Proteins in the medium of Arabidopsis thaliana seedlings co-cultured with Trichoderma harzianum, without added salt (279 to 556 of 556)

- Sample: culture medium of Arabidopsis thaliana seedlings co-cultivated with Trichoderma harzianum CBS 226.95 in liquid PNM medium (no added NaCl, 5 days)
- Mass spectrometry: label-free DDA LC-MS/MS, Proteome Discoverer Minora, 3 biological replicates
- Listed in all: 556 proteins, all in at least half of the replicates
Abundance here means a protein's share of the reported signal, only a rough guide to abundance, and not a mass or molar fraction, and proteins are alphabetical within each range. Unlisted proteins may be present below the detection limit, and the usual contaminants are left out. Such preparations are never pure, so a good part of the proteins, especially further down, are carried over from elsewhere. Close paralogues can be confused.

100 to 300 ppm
AED3 (Aspartyl protease AED3) from Arabidopsis thaliana; ALDH2B4 (Aldehyde dehydrogenase family 2 member B4, mitochondrial) from Arabidopsis thaliana; At5g19860 (At5g19860) from Arabidopsis thaliana; ATTI2 (Defensin-like protein 193) from Arabidopsis thaliana; ATTI3 (Defensin-like protein 194) from Arabidopsis thaliana; CHI-B (Basic endochitinase B) from Arabidopsis thaliana; F26G5_50 (At3g44100) from Arabidopsis thaliana; FKBP13 (Peptidyl-prolyl cis-trans isomerase FKBP13, chloroplastic) from Arabidopsis thaliana; GAPCP1 (Glyceraldehyde-3-phosphate dehydrogenase GAPCP1, chloroplastic) from Arabidopsis thaliana; GLL22 (GDSL esterase/lipase 22) from Arabidopsis thaliana; H2AV (Histone H2A variant 1) from Arabidopsis thaliana; HSP70-1 (Heat shock 70 kDa protein 1) from Arabidopsis thaliana; HSP90-5 (Heat shock protein 90-5, chloroplastic) from Arabidopsis thaliana; LTPG31 (Non-specific lipid transfer protein GPI-anchored 31) from Arabidopsis thaliana; M431DRAFT_10644 (GMC oxidoreductase) from Trichoderma harzianum; M431DRAFT_109468 (Cutinase) from Trichoderma harzianum; M431DRAFT_126202 (Amidohydrolase 3 domain-containing protein) from Trichoderma harzianum; M431DRAFT_133914 (Carboxypeptidase) from Trichoderma harzianum; M431DRAFT_17170 (FAD-binding PCMH-type domain-containing protein) from Trichoderma harzianum; M431DRAFT_336912 (GTP-binding protein ypt1) from Trichoderma harzianum; M431DRAFT_3666 (Inorganic pyrophosphatase) from Trichoderma harzianum; M431DRAFT_492906 (3-phytase) from Trichoderma harzianum; M431DRAFT_502809 (Uncharacterized protein) from Trichoderma harzianum.
M431DRAFT_503429 (Eukaryotic translation initiation factor 5A) from Trichoderma harzianum; M431DRAFT_504078 (Glycoside hydrolase family 3 protein) from Trichoderma harzianum; M431DRAFT_505837 (FAD/NAD(P)-binding domain-containing protein) from Trichoderma harzianum; M431DRAFT_510302 (FAD dependent oxidoreductase domain-containing protein) from Trichoderma harzianum; M431DRAFT_510364 (Uncharacterized protein) from Trichoderma harzianum; M431DRAFT_8256 (Putative 5'-nucleotidase C-terminal domain-containing protein) from Trichoderma harzianum; M431DRAFT_91773 (Beta-xylanase) from Trichoderma harzianum; M431DRAFT_99501 (EthD domain-containing protein) from Trichoderma harzianum; MP3 (Probable steroid-binding protein 3) from Arabidopsis thaliana; RNS1 (Ribonuclease 1) from Arabidopsis thaliana; RPS1 (40S ribosomal protein S1) from Trichoderma harzianum.

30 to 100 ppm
APS1 (Glucose-1-phosphate adenylyltransferase small subunit, chloroplastic) from Arabidopsis thaliana; ARP2 (Large ribosomal subunit protein uL3y) from Arabidopsis thaliana; At1g23190 (Probable phosphoglucomutase, cytoplasmic 1) from Arabidopsis thaliana; At1g29670 (GDSL-like Lipase/Acylhydrolase superfamily protein) from Arabidopsis thaliana; At1g30720 (Berberine bridge enzyme-like 10) from Arabidopsis thaliana; At1g78830 (EP1-like glycoprotein 2) from Arabidopsis thaliana; At2g07698 (ATPase, F1 complex, alpha subunit protein) from Arabidopsis thaliana; At2g35010 (Thioredoxin O1, mitochondrial) from Arabidopsis thaliana; At2g43590 (Endochitinase At2g43590) from Arabidopsis thaliana; At2g44920 (Thylakoid lumenal 15 kDa protein 1, chloroplastic) from Arabidopsis thaliana; At3g11780 (MD-2-related lipid recognition domain-containing protein / ML domain-containing protein) from Arabidopsis thaliana; At3g12390 (Nascent polypeptide-associated complex subunit alpha-like protein 1) from Arabidopsis thaliana; At3g16530 (Lectin-like protein At3g16530) from Arabidopsis thaliana; At3g46280 (Kinase-like protein) from Arabidopsis thaliana; At3g61260 (Uncharacterized protein At3g61260) from Arabidopsis thaliana; At5g02240 (Uncharacterized protein At5g02240) from Arabidopsis thaliana; At5g06290 (2-Cys peroxiredoxin BAS1-like, chloroplastic) from Arabidopsis thaliana; At5g16400 (Thioredoxin F2, chloroplastic) from Arabidopsis thaliana.
BAS1 (2-Cys peroxiredoxin BAS1, chloroplastic) from Arabidopsis thaliana; BFRUCT3 (Acid beta-fructofuranosidase 3, vacuolar) from Arabidopsis thaliana; BFRUCT4 (Acid beta-fructofuranosidase 4, vacuolar) from Arabidopsis thaliana; CAM1 (Calmodulin-1) from Arabidopsis thaliana; CAM6 (Calmodulin-6) from Arabidopsis thaliana; CAT3 (Catalase 3) from Arabidopsis thaliana; COX6B-1 (Cytochrome c oxidase subunit 6b-1) from Arabidopsis thaliana; CPK1 (Calcium-dependent protein kinase 1) from Arabidopsis thaliana; CPK3 (Calcium-dependent protein kinase 3) from Arabidopsis thaliana; CPN60B1 (Chaperonin 60 subunit beta 1, chloroplastic) from Arabidopsis thaliana; CRRSP38 (Cysteine-rich repeat secretory protein 38) from Arabidopsis thaliana; CYCLASE1 (Cyclase-like protein 1) from Arabidopsis thaliana; CYP19-3 (Peptidyl-prolyl cis-trans isomerase CYP19-3) from Arabidopsis thaliana; CYS4 (Cysteine proteinase inhibitor 4) from Arabidopsis thaliana; E13L3 (Glucan endo-1,3-beta-glucosidase-like protein 3) from Arabidopsis thaliana; EBM (Mannosylglycoprotein endo-beta-mannosidase) from Arabidopsis thaliana; EIF4A1 (Eukaryotic translation initiation factor 4A1) from Arabidopsis thaliana; FAD-OXR (Berberine bridge enzyme-like 22) from Arabidopsis thaliana.
FBA8 (Fructose-bisphosphate aldolase 8, cytosolic) from Arabidopsis thaliana; FER (Receptor-like protein kinase FERONIA) from Arabidopsis thaliana; FLA2 (Fasciclin-like arabinogalactan protein 2) from Arabidopsis thaliana; GAPB (Glyceraldehyde-3-phosphate dehydrogenase GAPB, chloroplastic) from Arabidopsis thaliana; GSTF7 (Glutathione S-transferase F7) from Arabidopsis thaliana; HEMC (Porphobilinogen deaminase, chloroplastic) from Arabidopsis thaliana; HSBP (Heat shock factor-binding protein) from Arabidopsis thaliana; HSP70-10 (Heat shock 70 kDa protein 10, mitochondrial) from Arabidopsis thaliana; HSP90-1 (Heat shock protein 90-1) from Arabidopsis thaliana; JAL35 (Jacalin-related lectin 35) from Arabidopsis thaliana; LFNR1 (Ferredoxin--NADP reductase, leaf isozyme 1, chloroplastic) from Arabidopsis thaliana; LTPG1 (Non-specific lipid transfer protein GPI-anchored 1) from Arabidopsis thaliana; M431DRAFT_100403 (Thioredoxin domain-containing protein) from Trichoderma harzianum; M431DRAFT_116473 (Small ribosomal subunit protein uS17 N-terminal domain-containing protein) from Trichoderma harzianum; M431DRAFT_118149 (Dipeptidyl-peptidase V) from Trichoderma harzianum; M431DRAFT_118208 (40S ribosomal protein S19) from Trichoderma harzianum; M431DRAFT_124624 (Carbohydrate-binding module family 50 protein) from Trichoderma harzianum; M431DRAFT_126387 (FAD-binding PCMH-type domain-containing protein) from Trichoderma harzianum.
M431DRAFT_145656 (40S ribosomal protein S14) from Trichoderma harzianum; M431DRAFT_156425 (Inhibitor I9 domain-containing protein) from Trichoderma harzianum; M431DRAFT_265322 (Nuclease S1) from Trichoderma harzianum; M431DRAFT_294397 (AB hydrolase-1 domain-containing protein) from Trichoderma harzianum; M431DRAFT_3010 (Peptidase A1 domain-containing protein) from Trichoderma harzianum; M431DRAFT_313 (Glycoside hydrolase family 17 protein) from Trichoderma harzianum; M431DRAFT_398162 (Peptidyl-prolyl cis-trans isomerase) from Trichoderma harzianum; M431DRAFT_48042 (Ribosomal protein L22e) from Trichoderma harzianum; M431DRAFT_481164 (LEA domain-containing protein) from Trichoderma harzianum; M431DRAFT_481697 (40S ribosomal protein S24) from Trichoderma harzianum; M431DRAFT_483014 (WSC domain-containing protein) from Trichoderma harzianum; M431DRAFT_484147 (Beta-hexosaminidase) from Trichoderma harzianum; M431DRAFT_484202 (Carboxypeptidase) from Trichoderma harzianum; M431DRAFT_485868 (Citrate synthase) from Trichoderma harzianum; M431DRAFT_489504 (Iron-sulfur cluster biogenesis chaperone, mitochondrial) from Trichoderma harzianum; M431DRAFT_490551 (5-methyltetrahydropteroyltriglutamate--homocysteine S-methyltransferase) from Trichoderma harzianum; M431DRAFT_490831 (Glyoxalase-like domain-containing protein) from Trichoderma harzianum; M431DRAFT_491091 (SsDNA binding protein) from Trichoderma harzianum.
M431DRAFT_491874 (Mitochondrial outer membrane protein porin) from Trichoderma harzianum; M431DRAFT_493102 (Peptidase M24 domain-containing protein) from Trichoderma harzianum; M431DRAFT_493787 (40S ribosomal protein S21) from Trichoderma harzianum; M431DRAFT_494901 (Cytochrome b5 heme-binding domain-containing protein) from Trichoderma harzianum; M431DRAFT_495853 (RRM domain-containing protein) from Trichoderma harzianum; M431DRAFT_496894 (Elongation factor 1-gamma 1) from Trichoderma harzianum; M431DRAFT_502570 (Glycoside hydrolase family 2 protein) from Trichoderma harzianum; M431DRAFT_502777 (Nascent polypeptide-associated complex subunit beta) from Trichoderma harzianum; M431DRAFT_503630 (Pyruvate carboxylase) from Trichoderma harzianum; M431DRAFT_503960 (40S ribosomal protein S18) from Trichoderma harzianum; M431DRAFT_504014 (ATPase inhibitor, mitochondrial) from Trichoderma harzianum; M431DRAFT_504615 (PABS domain-containing protein) from Trichoderma harzianum; M431DRAFT_504958 (Carbohydrate-binding module family 48 protein) from Trichoderma harzianum; M431DRAFT_505568 (Formate dehydrogenase) from Trichoderma harzianum; M431DRAFT_506053 (Tubulin beta chain) from Trichoderma harzianum; M431DRAFT_507028 (60S ribosomal protein L23) from Trichoderma harzianum; M431DRAFT_508260 (Ketol-acid reductoisomerase, mitochondrial) from Trichoderma harzianum; M431DRAFT_509414 (QI74 protein) from Trichoderma harzianum.
M431DRAFT_509960 (Large ribosomal subunit protein uL4 C-terminal domain-containing protein) from Trichoderma harzianum; M431DRAFT_510045 (Cytochrome c oxidase subunit 6, mitochondrial) from Trichoderma harzianum; M431DRAFT_510819 (Histone H4) from Trichoderma harzianum; M431DRAFT_512176 (Mitochondrial thiamine pyrophosphate carrier 1) from Trichoderma harzianum; M431DRAFT_512244 (Ras-related protein Rab-11B) from Trichoderma harzianum; M431DRAFT_514200 (Glycoside hydrolase family 125 protein) from Trichoderma harzianum; M431DRAFT_518654 (Elongation factor 3) from Trichoderma harzianum; M431DRAFT_531589 (Peptide hydrolase) from Trichoderma harzianum; M431DRAFT_6702 (Peptidase A1 domain-containing protein) from Trichoderma harzianum; M431DRAFT_74398 (ATP-dependent RNA helicase eIF4A) from Trichoderma harzianum; M431DRAFT_75586 (Tricalbin) from Trichoderma harzianum; M431DRAFT_77966 (Uncharacterized protein) from Trichoderma harzianum; M431DRAFT_78394 (Vacuolar aspartyl aminopeptidase Lap4) from Trichoderma harzianum; M431DRAFT_8151 (Adenosylhomocysteinase) from Trichoderma harzianum; M431DRAFT_81741 (Uncharacterized protein) from Trichoderma harzianum; M431DRAFT_91073 (Phosphatidylinositol-specific phospholipase C X domain-containing protein) from Trichoderma harzianum; M431DRAFT_91294 (40S ribosomal protein S17) from Trichoderma harzianum; M431DRAFT_91349 (Ketoreductase (KR) domain-containing protein) from Trichoderma harzianum.
M431DRAFT_93268 (Lysophospholipase) from Trichoderma harzianum; M431DRAFT_93459 (Histidine kinase/HSP90-like ATPase domain-containing protein) from Trichoderma harzianum; M431DRAFT_96134 (4-aminobutyrate aminotransferase) from Trichoderma harzianum; MDH1 (Malate dehydrogenase 1, cytoplasmic) from Arabidopsis thaliana; MRO11.13 (MD-2-related lipid recognition domain-containing protein) from Arabidopsis thaliana; NDPK3 (Nucleoside diphosphate kinase III, chloroplastic/mitochondrial) from Arabidopsis thaliana; PAB2 (Polyadenylate-binding protein 2) from Arabidopsis thaliana; PAE1 (Proteasome subunit alpha type-5-A) from Arabidopsis thaliana; PDCB1 (PLASMODESMATA CALLOSE-BINDING PROTEIN 1) from Arabidopsis thaliana; PDIL2-1 (Protein disulfide-isomerase like 2-1) from Arabidopsis thaliana; PER33 (Peroxidase 33) from Arabidopsis thaliana; PER51 (Peroxidase 51) from Arabidopsis thaliana; petA (Cytochrome f) from Arabidopsis thaliana; PPA6 (Soluble inorganic pyrophosphatase 6, chloroplastic) from Arabidopsis thaliana; PRXIIE (Peroxiredoxin-2E, chloroplastic) from Arabidopsis thaliana; PSBP1 (Oxygen-evolving enhancer protein 2-1, chloroplastic) from Arabidopsis thaliana; RBCS-1A (Ribulose bisphosphate carboxylase small subunit 1A, chloroplastic) from Arabidopsis thaliana; RD19A (Cysteine protease RD19A) from Arabidopsis thaliana.
RD21C (Probable cysteine protease RD21C) from Arabidopsis thaliana; REC1 (Protein REDUCED CHLOROPLAST COVERAGE 1) from Arabidopsis thaliana; RGP2 (UDP-arabinopyranose mutase 2) from Arabidopsis thaliana; RPI3 (Probable ribose-5-phosphate isomerase 3, chloroplastic) from Arabidopsis thaliana; SBT1.7 (Subtilisin-like protease SBT1.7) from Arabidopsis thaliana; SERPIN1 (Serine protease inhibitor (SERPIN) family protein) from Arabidopsis thaliana; TIL (Temperature-induced lipocalin-1) from Arabidopsis thaliana; TIM (Triosephosphate isomerase, chloroplastic) from Arabidopsis thaliana; TOC159 (Translocase of chloroplast 159, chloroplastic) from Arabidopsis thaliana; TRX3 (Thioredoxin H3) from Arabidopsis thaliana; TRXM2 (Thioredoxin M2, chloroplastic) from Arabidopsis thaliana; XTH23 (Probable xyloglucan endotransglucosylase/hydrolase protein 23) from Arabidopsis thaliana.

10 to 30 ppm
ADP-ribosylation (ADP-ribosylation factor A1B) from Arabidopsis thaliana; At1g09640 (Probable elongation factor 1-gamma 1) from Arabidopsis thaliana; At1g21670 (DPP6 amino-terminal domain protein) from Arabidopsis thaliana; At1g29660 (GDSL esterase/lipase At1g29660) from Arabidopsis thaliana; At1g67280 (Probable lactoylglutathione lyase, chloroplastic) from Arabidopsis thaliana; At1g78850 (EP1-like glycoprotein 3) from Arabidopsis thaliana; At2g04690 (At2g04690/F28I8.27) from Arabidopsis thaliana; At2g20420 (Succinate--CoA ligase [ADP-forming] subunit beta, mitochondrial) from Arabidopsis thaliana; At3g05625 (At3g05625) from Arabidopsis thaliana; At4g36010 (Pathogenesis-related thaumatin superfamily protein) from Arabidopsis thaliana; CLPC2 (Chaperone protein ClpC2, chloroplastic) from Arabidopsis thaliana; CUTA (Protein CutA, chloroplastic) from Arabidopsis thaliana; CWINV1 (Beta-fructofuranosidase, insoluble isoenzyme CWINV1) from Arabidopsis thaliana; CYS1 (Cysteine proteinase inhibitor 1) from Arabidopsis thaliana; CYTB5-D (Cytochrome B5 isoform D) from Arabidopsis thaliana; DIR1-LIKE (At5g48490) from Arabidopsis thaliana; FBA2 (Fructose-bisphosphate aldolase 2, chloroplastic) from Arabidopsis thaliana; GLDP1 (Glycine dehydrogenase (decarboxylating) 1, mitochondrial) from Arabidopsis thaliana; GLU1 (Ferredoxin-dependent glutamate synthase 1, chloroplastic/mitochondrial) from Arabidopsis thaliana; GLX1 (Lactoylglutathione lyase GLX1) from Arabidopsis thaliana; GPX6 (Probable phospholipid hydroperoxide glutathione peroxidase 6, mitochondrial) from Arabidopsis thaliana; GSTF10 (Glutathione S-transferase F10) from Arabidopsis thaliana; HOT5 (S-(hydroxymethyl)glutathione dehydrogenase) from Arabidopsis thaliana; HSP70-6 (Heat shock 70 kDa protein 6, chloroplastic) from Arabidopsis thaliana; KIN1 (Stress-induced protein KIN1) from Arabidopsis thaliana; LOS1 (Elongation factor 2) from Arabidopsis thaliana; LOX2 (Lipoxygenase 2, chloroplastic) from Arabidopsis thaliana; M431DRAFT_4767 (RRM domain-containing protein) from Trichoderma harzianum; M431DRAFT_477096 (Peroxiredoxin) from Trichoderma harzianum; M431DRAFT_480024 (Peptidase M3A/M3B catalytic domain-containing protein) from Trichoderma harzianum.
M431DRAFT_480508 (Acetyl-coenzyme A synthetase) from Trichoderma harzianum; M431DRAFT_482878 (Endonuclease/exonuclease/phosphatase domain-containing protein) from Trichoderma harzianum; M431DRAFT_483904 (ATP-dependent RNA helicase DED1) from Trichoderma harzianum; M431DRAFT_495454 (HMG box domain-containing protein) from Trichoderma harzianum; M431DRAFT_509116 (Uncharacterized protein) from Trichoderma harzianum; M431DRAFT_509258 (GTP-binding nuclear protein) from Trichoderma harzianum; M431DRAFT_510202 (Phosphoglycerate kinase) from Trichoderma harzianum; M431DRAFT_512833 (NADP-dependent oxidoreductase domain-containing protein) from Trichoderma harzianum; M431DRAFT_522831 (Probable dipeptidyl-aminopeptidase B) from Trichoderma harzianum; M431DRAFT_540370 (Glycoside hydrolase family 89 protein) from Trichoderma harzianum; M431DRAFT_5722 (non-chaperonin molecular chaperone ATPase) from Trichoderma harzianum; M431DRAFT_6416 (Dipeptidyl peptidase 3) from Trichoderma harzianum; M431DRAFT_6488 (60S ribosomal protein L11) from Trichoderma harzianum; M431DRAFT_75372 (Peptidase M20 dimerisation domain-containing protein) from Trichoderma harzianum; M431DRAFT_76895 (Tubulin alpha chain) from Trichoderma harzianum; M431DRAFT_77441 (Uncharacterized protein) from Trichoderma harzianum; M431DRAFT_81081 (Endoplasmic reticulum chaperone BiP) from Trichoderma harzianum; M431DRAFT_83232 (Carboxylic ester hydrolase) from Trichoderma harzianum; MEE59 (AT4g37300/C7A10_60) from Arabidopsis thaliana; MS2 (5-methyltetrahydropteroyltriglutamate--homocysteine methyltransferase 2) from Arabidopsis thaliana; MTE17.16 (Bifunctional inhibitor/lipid-transfer protein/seed storage 2S albumin superfamily protein) from Arabidopsis thaliana; NAI2 (TSA1-like protein) from Arabidopsis thaliana; NDK1 (Nucleoside diphosphate kinase 1) from Arabidopsis thaliana; PAA1 (Proteasome subunit alpha type-6-A) from Arabidopsis thaliana; PAC1 (Proteasome subunit alpha type-4-A) from Arabidopsis thaliana; PDF1.2B (Putative defensin-like protein 15) from Arabidopsis thaliana; PER22 (Peroxidase 22) from Arabidopsis thaliana; PGK1 (Phosphoglycerate kinase 1, chloroplastic) from Arabidopsis thaliana; PRF2 (Profilin-2) from Arabidopsis thaliana; PSBO1 (Oxygen-evolving enhancer protein 1-1, chloroplastic) from Arabidopsis thaliana.
RBG8 (Glycine-rich RNA-binding protein 8) from Arabidopsis thaliana; RD19C (Probable cysteine protease RD19C) from Arabidopsis thaliana; RPL23A (Large ribosomal subunit protein uL14x/uL14z/uL14y) from Arabidopsis thaliana; RPS14A (Small ribosomal subunit protein uS11z) from Arabidopsis thaliana; RPS18A (Small ribosomal subunit protein uS13z/uS13y/uS13x) from Arabidopsis thaliana; RPS3A (Small ribosomal subunit protein uS3z) from Arabidopsis thaliana; SBT1.4 (Subtilisin-like protease SBT1.4) from Arabidopsis thaliana; sks5 (AT1G76160 protein) from Arabidopsis thaliana; SUS2 (Sucrose synthase 2) from Arabidopsis thaliana; TRX5 (Thioredoxin H5) from Arabidopsis thaliana; TSN2 (Ribonuclease TUDOR 2) from Arabidopsis thaliana; XYP2 (Bifunctional inhibitor/lipid-transfer protein/seed storage 2S albumin superfamily protein) from Arabidopsis thaliana.

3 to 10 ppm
AKR4C9 (NADPH-dependent aldo-keto reductase, chloroplastic) from Arabidopsis thaliana; At2g20270 (Thioredoxin superfamily protein) from Arabidopsis thaliana; CDC48A (Cell division control protein 48 homolog A) from Arabidopsis thaliana; CP31A (31 kDa ribonucleoprotein, chloroplastic) from Arabidopsis thaliana; CRT1 (Calreticulin-1) from Arabidopsis thaliana; EMB2360 (Glutathione reductase, chloroplastic) from Arabidopsis thaliana; HSP70-5 (Heat shock 70 kDa protein 5) from Arabidopsis thaliana; M431DRAFT_100611 (Large ribosomal subunit protein uL23 N-terminal domain-containing protein) from Trichoderma harzianum; M431DRAFT_124992 (Cell division control protein 48) from Trichoderma harzianum; M431DRAFT_141171 (2,3-bisphosphoglycerate-independent phosphoglycerate mutase) from Trichoderma harzianum; M431DRAFT_1473 (Glycoside hydrolase family 38 protein) from Trichoderma harzianum; M431DRAFT_1511 (Hyaluronan/mRNA-binding protein domain-containing protein) from Trichoderma harzianum; M431DRAFT_156231 (Uncharacterized protein) from Trichoderma harzianum; M431DRAFT_21854 (Translationally-controlled tumor protein homolog) from Trichoderma harzianum; M431DRAFT_497412 (Glucose-6-phosphate isomerase) from Trichoderma harzianum; M431DRAFT_502711 (Uncharacterized protein) from Trichoderma harzianum; M431DRAFT_504620 (Proteasome endopeptidase complex) from Trichoderma harzianum; M431DRAFT_505670 (Cytochrome b5 heme-binding domain-containing protein) from Trichoderma harzianum; M431DRAFT_506307 (CAP20-virulence factor) from Trichoderma harzianum; M431DRAFT_513937 (6-phosphogluconate dehydrogenase, decarboxylating) from Trichoderma harzianum; MSRB2 (Peptide methionine sulfoxide reductase B2, chloroplastic) from Arabidopsis thaliana.
PDCB4 (PLASMODESMATA CALLOSE-BINDING PROTEIN 4) from Arabidopsis thaliana; PER50 (Peroxidase 50) from Arabidopsis thaliana; PPC2 (Phosphoenolpyruvate carboxylase 2) from Arabidopsis thaliana; PPI1 (Proton pump-interactor 1) from Arabidopsis thaliana; PSRP2 (Small ribosomal subunit protein cS22) from Arabidopsis thaliana; RBG7 (Glycine-rich RNA-binding protein 7) from Arabidopsis thaliana; RGP1 (UDP-arabinopyranose mutase 1) from Arabidopsis thaliana; SBT3.5 (Subtilisin-like protease SBT3.5) from Arabidopsis thaliana; TIC62 (Protein TIC 62, chloroplastic) from Arabidopsis thaliana; TMK1 (Receptor protein kinase TMK1) from Arabidopsis thaliana; UGP1 (UTP--glucose-1-phosphate uridylyltransferase) from Arabidopsis thaliana; UP3 (Stress-response A/B barrel domain-containing protein UP3) from Arabidopsis thaliana.

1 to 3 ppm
F13I12.50 (At3g47000).